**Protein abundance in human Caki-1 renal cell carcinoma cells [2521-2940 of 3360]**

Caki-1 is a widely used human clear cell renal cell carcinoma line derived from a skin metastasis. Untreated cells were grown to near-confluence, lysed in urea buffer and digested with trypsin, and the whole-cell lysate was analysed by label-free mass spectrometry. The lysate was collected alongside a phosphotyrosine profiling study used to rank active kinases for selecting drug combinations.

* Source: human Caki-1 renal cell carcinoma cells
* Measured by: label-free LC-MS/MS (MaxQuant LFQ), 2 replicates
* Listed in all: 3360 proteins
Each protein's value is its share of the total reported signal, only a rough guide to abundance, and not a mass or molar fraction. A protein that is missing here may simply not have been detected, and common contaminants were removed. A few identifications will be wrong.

Rank	Gene name	Abundance (ppm)	Seen in
2521	TP53BP2/PPP1R13B	12	2/2
2522	NDUFA12	12	2/2
2523	BICD2/BICD1	12	2/2
2524	SEC11A	12	1/2
2525	PRKAG2	12	2/2
2526	KLHDC4	12	2/2
2527	PMVK	12	2/2
2528	ESF1	12	2/2
2529	SUZ12	12	2/2
2530	TUBGCP3	12	2/2
2531	IRGQ	12	2/2
2532	TSSC4	12	2/2
2533	NELFCD	12	2/2
2534	RPS6KA3/RPS6KA6	12	2/2
2535	ODAD4	12	1/2
2536	PTPN12	12	2/2
2537	ATP2C1	12	2/2
2538	SLAIN2	12	2/2
2539	FAM114A2	12	2/2
2540	SP1	12	2/2
2541	MTOR	12	2/2
2542	MDC1	12	2/2
2543	UBR5	12	2/2
2544	NDC80	12	2/2
2545	TMX2	12	2/2
2546	YIPF5	12	2/2
2547	TTC4	12	1/2
2548	MT-ATP8	11	2/2
2549	UBE4B	11	2/2
2550	TBC1D2	11	2/2
2551	DDX24	11	2/2
2552	DNAJC5	11	2/2
2553	TNS3/TNS1	11	1/2
2554	BOD1L1/BOD1	11	2/2
2555	IRS2	11	2/2
2556	SHOC2	11	2/2
2557	EIF2B2	11	1/2
2558	SLC26A2	11	2/2
2559	CNPY3	11	2/2
2560	ZNG1E/ZNG1C/ZNG1A/…	11	2/2
2561	MRPL54	11	2/2
2562	PPP2R5E/PPP2R5B	11	2/2
2563	KIF21A/KIF27/KIF7	11	2/2
2564	QNG1	11	2/2
2565	PPIG	11	2/2
2566	PDS5B	11	2/2
2567	LUC7L	11	2/2
2568	MRPL32	11	2/2
2569	YTHDC1	11	2/2
2570	FRG1	11	2/2
2571	MRPS18B	11	1/2
2572	FXR2	11	2/2
2573	PSMG3	11	2/2
2574	KNTC1	11	2/2
2575	CD55	11	2/2
2576	WDR70	11	2/2
2577	KGD4	11	2/2
2578	DCAF8	11	2/2
2579	POLR2E	11	1/2
2580	ERCC2	11	2/2
2581	DAG1	11	2/2
2582	INPPL1	11	2/2
2583	CTCF	11	2/2
2584	UPF2	11	2/2
2585	CASP7	11	2/2
2586	DRAP1	11	1/2
2587	ATP13A1	11	2/2
2588	KRR1	11	1/2
2589	YARS2	11	1/2
2590	ZNF598	11	2/2
2591	ILKAP	11	2/2
2592	PIK3R4	11	2/2
2593	TELO2	11	2/2
2594	GAPVD1	11	2/2
2595	PRPSAP2	11	1/2
2596	TATDN1	11	2/2
2597	NDUFA7	11	2/2
2598	EXOSC4	11	1/2
2599	RIN1	11	2/2
2600	IAH1	11	2/2
2601	CTR9	11	1/2
2602	MAD2L1	11	1/2
2603	ADGRE5	10	2/2
2604	STXBP4	10	2/2
2605	UBL4A	10	2/2
2606	DOCK7	10	2/2
2607	VPS25	10	2/2
2608	C5orf22	10	2/2
2609	COBLL1	10	2/2
2610	NDUFB1	10	2/2
2611	MRPS18A	10	2/2
2612	FTO	10	1/2
2613	COMMD2	10	2/2
2614	MSTO1	10	2/2
2615	MAD1L1	10	2/2
2616	RBM12B	10	2/2
2617	NR2C2AP	10	2/2
2618	MRPS35	10	1/2
2619	AK1	10	1/2
2620	TAB1	10	2/2
2621	MLF2	10	2/2
2622	SMARCD2/SMARCD3	10	2/2
2623	POLR1F	10	2/2
2624	FN3KRP	10	2/2
2625	DIP2B	10	2/2
2626	POGZ	10	2/2
2627	QTRT1	10	2/2
2628	STK38	10	2/2
2629	IST1	10	1/2
2630	LIG3	9.9	2/2
2631	PRP4K	9.9	2/2
2632	POLD3	9.9	2/2
2633	MPDU1	9.9	2/2
2634	RNF40	9.9	1/2
2635	SARS2	9.9	1/2
2636	EIF5A2	9.9	1/2
2637	KCTD5	9.8	2/2
2638	ATRX	9.8	2/2
2639	XRCC4	9.8	2/2
2640	CHMP3	9.8	2/2
2641	SFXN2	9.8	2/2
2642	SAMHD1	9.8	2/2
2643	TRIM33	9.8	2/2
2644	SCAF8	9.8	2/2
2645	COPS7A	9.7	1/2
2646	TBK1	9.7	2/2
2647	CHURC1	9.7	1/2
2648	TUBGCP2	9.7	2/2
2649	LANCL1	9.6	1/2
2650	SLC20A1	9.6	2/2
2651	COG4	9.6	2/2
2652	FOXK1	9.6	2/2
2653	PEF1	9.6	1/2
2654	RTF1	9.6	2/2
2655	SETDB1	9.6	1/2
2656	METTL1	9.5	1/2
2657	CHM	9.5	1/2
2658	OCIAD1	9.5	1/2
2659	CBR3	9.4	1/2
2660	DHODH	9.4	2/2
2661	ARHGAP17	9.4	1/2
2662	CUSTOS	9.4	2/2
2663	PCID2	9.4	1/2
2664	PDHX	9.4	2/2
2665	NDUFV3	9.4	2/2
2666	SNF8	9.4	1/2
2667	GAS6	9.4	2/2
2668	USP3	9.4	2/2
2669	ABRAXAS2	9.4	2/2
2670	CMSS1	9.3	1/2
2671	CLIP1	9.3	1/2
2672	RBBP5	9.3	2/2
2673	PAF1	9.3	1/2
2674	BIRC6/MIEF2	9.3	2/2
2675	SRFBP1	9.3	2/2
2676	QSOX2	9.3	2/2
2677	TNIK	9.3	1/2
2678	LARP7	9.2	2/2
2679	CHAMP1	9.2	2/2
2680	SCRIB	9.2	1/2
2681	PCBD1	9.2	1/2
2682	GNPDA2	9.2	1/2
2683	CDC42BPB	9.2	1/2
2684	RNF126	9.2	1/2
2685	TCEAL3/TCEAL6/TCEAL5	9.1	2/2
2686	TIMP2	9.1	1/2
2687	RBM42	9.1	2/2
2688	GTF2H1	9.1	2/2
2689	EED	9.1	2/2
2690	UBQLN2	9	2/2
2691	ZNF593	9	1/2
2692	NCOR2	9	2/2
2693	SLC29A1	9	2/2
2694	GTF2H2C/GTF2H2	9	2/2
2695	SCO1	9	1/2
2696	ZC3H13	8.9	2/2
2697	SMARCAD1	8.9	2/2
2698	LMO7	8.9	2/2
2699	OSBPL3	8.9	2/2
2700	PRPF38B	8.9	1/2
2701	EGLN1/EGLN3	8.9	2/2
2702	ASF1A	8.9	1/2
2703	CCDC43	8.8	2/2
2704	MALT1	8.8	2/2
2705	CPSF2	8.8	1/2
2706	TERF2IP	8.8	1/2
2707	SPTLC2	8.8	1/2
2708	LAMTOR3	8.8	1/2
2709	TRUB1	8.8	1/2
2710	SACM1L	8.8	2/2
2711	NT5C	8.8	1/2
2712	LIPA	8.8	1/2
2713	CHMP2A	8.8	1/2
2714	SZRD1	8.7	1/2
2715	MARK2	8.7	2/2
2716	ATP5MF	8.7	1/2
2717	EPS15	8.6	1/2
2718	RSRC2	8.6	2/2
2719	POR	8.6	2/2
2720	FAM50A/FAM50B	8.6	1/2
2721	RAF1	8.6	2/2
2722	ERBIN	8.6	2/2
2723	GTF2E1	8.6	2/2
2724	MFGE8	8.5	2/2
2725	ARMCX3	8.5	2/2
2726	RIPK1	8.5	1/2
2727	MDN1	8.5	2/2
2728	NCOA4	8.5	1/2
2729	SMN1	8.5	1/2
2730	EDC3	8.5	2/2
2731	IPO8	8.5	2/2
2732	UPP1	8.5	1/2
2733	GEMIN4	8.4	1/2
2734	MRPL28	8.4	2/2
2735	GOLPH3L	8.4	1/2
2736	GADD45GIP1	8.4	2/2
2737	MRC2	8.4	2/2
2738	ANAPC1	8.4	2/2
2739	SUMF2	8.4	1/2
2740	CTU2	8.4	2/2
2741	THOC1	8.3	1/2
2742	PHACTR4	8.3	2/2
2743	GPX1	8.3	1/2
2744	MRPL2	8.3	1/2
2745	RAMAC	8.3	1/2
2746	TOM1L1	8.3	1/2
2747	MRPL55	8.2	2/2
2748	GDF15	8.2	1/2
2749	SORT1	8.2	1/2
2750	SNX17	8.2	1/2
2751	FAM162A	8.2	1/2
2752	MRPS23	8.2	1/2
2753	FANCI	8.2	1/2
2754	NTM	8.1	2/2
2755	DUS3L	8.1	2/2
2756	RAC2	8.1	1/2
2757	TMED4	8.1	1/2
2758	DHCR7	8.1	1/2
2759	NFS1	8	1/2
2760	BCL2L12	8	2/2
2761	MIS18A	8	1/2
2762	HTT	8	2/2
2763	DBR1	8	1/2
2764	ZMYM4	8	2/2
2765	SLC6A6	8	2/2
2766	UBXN7	8	2/2
2767	CIT	8	2/2
2768	VPS36	7.9	1/2
2769	CENPF	7.9	1/2
2770	AQR	7.9	1/2
2771	MON2	7.9	2/2
2772	DDRGK1	7.9	1/2
2773	PANK4	7.8	2/2
2774	MED15	7.8	2/2
2775	ANAPC7	7.8	1/2
2776	MPI	7.8	2/2
2777	PITPNA	7.8	1/2
2778	ITM2B	7.8	1/2
2779	WDR45B	7.7	1/2
2780	TPD52L1	7.7	1/2
2781	RBM10	7.7	1/2
2782	FRYL	7.7	2/2
2783	CDC27	7.7	1/2
2784	COPS7B	7.7	1/2
2785	GGH	7.7	1/2
2786	COMMD9	7.6	1/2
2787	MAP7D1	7.6	1/2
2788	GNL3L	7.6	1/2
2789	CDK7/DCLK3	7.6	2/2
2790	NDUFAF3	7.6	1/2
2791	MAP3K7	7.6	2/2
2792	HPF1	7.5	2/2
2793	IFI35	7.5	1/2
2794	ZC3H7A	7.5	1/2
2795	HOOK1	7.5	2/2
2796	ARL6IP4	7.5	1/2
2797	MRPS12	7.5	1/2
2798	NUDT1	7.5	1/2
2799	GATD3	7.5	1/2
2800	TSPAN6	7.5	1/2
2801	SS18	7.5	1/2
2802	LYPLAL1	7.5	1/2
2803	AGO2	7.5	2/2
2804	RPRD1A	7.5	2/2
2805	MORF4L2	7.4	2/2
2806	ATP6V0A1	7.4	1/2
2807	TEX10	7.4	2/2
2808	MED29	7.4	2/2
2809	SNAP29	7.4	1/2
2810	ACADSB	7.4	1/2
2811	TARS2	7.4	2/2
2812	DTX3L	7.3	2/2
2813	ASH2L	7.3	2/2
2814	PDLIM2	7.3	1/2
2815	CTTNBP2NL	7.3	1/2
2816	NDUFA2	7.2	1/2
2817	GET4	7.2	1/2
2818	DNTTIP2	7.2	1/2
2819	UBL7	7.2	2/2
2820	TMA7	7.2	2/2
2821	ARAP1	7.2	2/2
2822	SEC16A	7.2	1/2
2823	RBM27	7.2	2/2
2824	GOLPH3	7.2	1/2
2825	EDIL3	7.2	1/2
2826	PPP2R5D	7.2	1/2
2827	SKIC2	7.2	1/2
2828	HADH	7.2	1/2
2829	MKI67	7.2	1/2
2830	OCRL	7.1	1/2
2831	GINS3	7.1	1/2
2832	NDUFA6	7.1	1/2
2833	HDAC7	7.1	2/2
2834	SRSF4	7.1	1/2
2835	UEVLD	7.1	2/2
2836	NOP10	7.1	1/2
2837	SPC24	7.1	1/2
2838	TMEM106B	7.1	1/2
2839	GCLC	7.1	2/2
2840	TIMELESS	7.1	1/2
2841	TGOLN2	7.1	2/2
2842	STRN3	7.1	1/2
2843	MAPK3/MAPK4/MAPK6	7.1	1/2
2844	MRPL17	7	1/2
2845	SMYD2	7	2/2
2846	PLPBP	7	1/2
2847	IMP3	7	1/2
2848	YJU2	7	2/2
2849	ISG15	6.9	1/2
2850	SAR1B	6.9	1/2
2851	VMP1	6.9	2/2
2852	IFT27	6.9	2/2
2853	CA13	6.8	1/2
2854	SNTB2	6.8	1/2
2855	GTF3C4	6.8	1/2
2856	RRAGC/RRAGD	6.8	2/2
2857	SPIN1/SPIN3/SPIN2B/…	6.8	2/2
2858	BAIAP2L1	6.8	1/2
2859	SCAF4	6.8	1/2
2860	CREBBP	6.8	2/2
2861	RDH11	6.8	1/2
2862	WDHD1	6.7	2/2
2863	PAK1IP1	6.7	1/2
2864	DIAPH3	6.7	1/2
2865	PLCB4	6.7	2/2
2866	GOSR2	6.7	1/2
2867	POLE3	6.7	1/2
2868	ARMC1	6.6	1/2
2869	MED20	6.6	1/2
2870	TSC22D2/TSC22D3/TSC22D4	6.6	2/2
2871	GNA13	6.6	1/2
2872	ARL6IP5	6.6	1/2
2873	IGFN1	6.6	1/2
2874	STK4	6.5	1/2
2875	RAB5A	6.5	1/2
2876	ZWILCH	6.5	1/2
2877	OXSR1	6.5	1/2
2878	ANAPC5	6.5	2/2
2879	CHAF1B	6.5	2/2
2880	MRPS25	6.5	1/2
2881	CASK	6.5	1/2
2882	FOSL2	6.4	2/2
2883	PI4K2A	6.4	2/2
2884	CYFIP2	6.4	2/2
2885	YME1L1	6.4	1/2
2886	TNPO2	6.4	2/2
2887	ANKRD39	6.4	2/2
2888	SSU72	6.3	1/2
2889	WRNIP1	6.3	1/2
2890	CD320	6.3	2/2
2891	NEU1	6.3	2/2
2892	DPP9	6.3	1/2
2893	KRAS	6.3	1/2
2894	PRKAB1	6.3	1/2
2895	WDR33	6.3	2/2
2896	GOLT1B	6.2	1/2
2897	FAR1	6.2	1/2
2898	ATP5ME	6.2	1/2
2899	RAB31	6.2	1/2
2900	IRF3	6.2	1/2
2901	SORBS3	6.2	1/2
2902	TRIM26	6.2	1/2
2903	PCK2/PCK1	6.2	1/2
2904	ZFP91	6.2	2/2
2905	VIRMA	6.2	2/2
2906	AHNAK2	6.2	2/2
2907	RIOX2	6.2	1/2
2908	CDH2/CDH4	6.1	1/2
2909	CCDC51	6.1	1/2
2910	PGGT1B	6.1	2/2
2911	VPS45	6.1	2/2
2912	TMEM209	6.1	2/2
2913	RPTOR	6.1	2/2
2914	GALNT7	6	1/2
2915	UTP3	6	1/2
2916	TIMMDC1	6	1/2
2917	LAMTOR4	5.9	1/2
2918	SERPINB8	5.9	1/2
2919	SCAMP1	5.9	1/2
2920	TRIO	5.9	2/2
2921	MLKL	5.9	1/2
2922	DDX41	5.9	1/2
2923	ODR4	5.9	1/2
2924	CNOT3	5.9	1/2
2925	TGFB1I1	5.9	1/2
2926	MYEF2	5.9	1/2
2927	PRCP	5.8	1/2
2928	GCA	5.8	1/2
2929	DDI2	5.8	1/2
2930	SUPV3L1	5.8	1/2
2931	MPZL1	5.8	1/2
2932	LOXL2	5.8	1/2
2933	SOWAHC	5.7	1/2
2934	QRICH1	5.7	1/2
2935	EMC7	5.7	1/2
2936	POGLUT3	5.7	1/2
2937	MRPL41	5.7	1/2
2938	APOBEC3C	5.7	1/2
2939	CUTC	5.7	1/2
2940	MCCC1	5.7	1/2